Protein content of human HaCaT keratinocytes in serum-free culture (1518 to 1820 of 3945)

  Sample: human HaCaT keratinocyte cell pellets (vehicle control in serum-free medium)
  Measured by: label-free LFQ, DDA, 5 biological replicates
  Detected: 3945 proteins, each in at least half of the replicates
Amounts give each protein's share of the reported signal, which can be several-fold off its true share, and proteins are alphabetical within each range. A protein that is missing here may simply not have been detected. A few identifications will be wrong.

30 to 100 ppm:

  ABCF2
  ABHD10
  ACBD3
  ACP1
  ACSS2
  ACTL6A
  ADSL
  ALAD
  ALDH2
  ALDH6A1
  ALG5
  ANK3
  APEH
  ARF6
  ARFGAP2
  ARHGEF7
  ASPH
  ATAD3B
  ATL3
  ATOX1
  ATP1B1
  ATP5F1E/ATP5F1EP2
  BAIAP2L1
  BAX
  BCCIP
  BCL10
  BICD2
  BID
  BPNT1
  BRK1
  BSG
  C6orf132
  CARM1
  CC2D1A
  CDC42BPB
  CDK1
  CDK11B/CDK11A
  CEBPZ
  CHCHD2/CHCHD2P9
  CHERP
  CHMP2A
  CHP1
  CLPP
  CLTA
  CLU
  CLUH
  CNBD2
  CNBP
  CNPY2
  COA3
  COPS8
  COQ9
  CSNK2A2
  CSRP2
  CSTF1
  CSTF3
  CTBP1
  CTNNA2
  CUL4B
  CYB5A
  CYB5B
  CYP1B1
  DCPS
  DENR
  DERA
  DHRS4
  DHRS7
  DIDO1
  DNAJC11
  DNASE2
  DNPEP
  DPY30
  DSCAM
  DST
  DTX3L
  DYNLL2
  EBP
  ECH1
  ECM1
  EEF1A2
  EIF1AX/EIF1AY
  EIF3K
  ELAC2
  EML2
  EML4
  ENOPH1
  ENY2
  ERLIN1
  ESYT2
  EXOSC10
  FAF2
  FAHD1
  FAHD2A/FAHD2B
  FAM3C
  FHL2
  FTSJ3
  GALNT3
  GAPVD1
  GATAD2B
  GBP6
  GCLM
  GET3
  GFM1
  GIT1
  GJA8
  GLRX5
  GLUL
  GMFB
  GMPR2
  GNAI3
  GNAQ
  GNAS
  GNG5
  GNL3
  GORASP2
  GPHN
  GRB2
  GRN
  HACD3
  HDGFL2
  HDHD5
  HLA-B
  HMBS
  HMGCS1
  HMGN1
  HMGN2
  HSBP1
  HSD17B8
  IDI1
  IL1RN
  INF2
  IRAK4
  IRF2BP2
  ISYNA1
  ITGAV
  KCTD12
  KLC1
  KPNA3
  LAMTOR1
  LAMTOR3
  LARP1
  LMAN2
  LSM2
  LSM4
  LUZP1
  MACROD1
  MACROH2A2
  MAPRE2
  MICALL1
  MRPL1
  MRPL11
  MRPL15
  MRPL24
  MRPL39
  MRPL46
  MRPL47
  MRPS22
  MRPS31
  MRPS34
  MSH2
  MT1X
  NAGK
  NAPA
  NCOA5
  NDUFA12
  NDUFA2
  NDUFB11
  NDUFB4
  NDUFS4
  NDUFS5
  NDUFS6
  NECTIN1
  NECTIN4
  NFKB1
  NHLRC2
  NHP2
  NIFK
  NIPSNAP2
  NIPSNAP3A
  NLN
  NLRP2
  NOP10
  NT5C3A
  NT5DC1
  NTPCR
  NUP58
  NXF1
  OCLN
  OGFR
  OXSR1
  P4HA1
  PAWR
  PBDC1
  PC
  PDCD11
  PDCD5
  PDHX
  PDLIM2
  PGM1
  PGM2
  PGM3
  PHF6
  PIN1
  PITPNA
  PKN2
  PLCD1
  PLOD3
  PLP2
  PPFIBP1
  PPIH
  PPIL3
  PPP1R8
  PRPF31
  PRPF38A
  PSMD10
  PTGES2
  PURA
  QKI
  RAB21
  RAD21
  RBM10
  RBM12
  RBM26
  RBM3
  RDH11
  REXO2
  RNASEH2A
  RPL38
  RRP7A
  RTKN
  RXRA/RXRG
  SAE1
  SAP18
  SCO1
  SCRN1
  SDF2
  SEC24C
  SEC63
  SEPHS1
  SF3B5
  SFXN3
  SH3BGRL3
  SH3GLB1
  SLC25A22
  SLC25A6
  SLC27A4
  SLIRP
  SMAD3
  SMARCE1
  SMS
  SMU1
  SNRPB2
  SP100
  SPAG9
  SPR
  SRSF11
  SRSF5
  SRSF9
  SSH3
  STX4
  STX7
  STXBP3
  TBCB
  TBL1XR1
  THYN1
  TIMM9
  TIPRL
  TOMM34
  TOMM5
  TP63
  TRIM16
  TRIP6
  TRMT6
  TTC1
  TUBB6
  TUBG1/TUBG2
  TXNDC12
  TXNRD2
  TYMP
  UACA
  UBA3
  UBA5
  UBE2D3/UBE2D2
  UBE2K
  UBE2Z
  UBLCP1
  UBXN7
  UFD1
  UPP1
  UQCRQ
  USP10
  USP39
  VAMP8
  VPS45
  WAPL
  WASF2
  WDR18
  YTHDF3
  ZC3H14
  ZC3H15
  ZC3H4
  ZFR
  ZNF207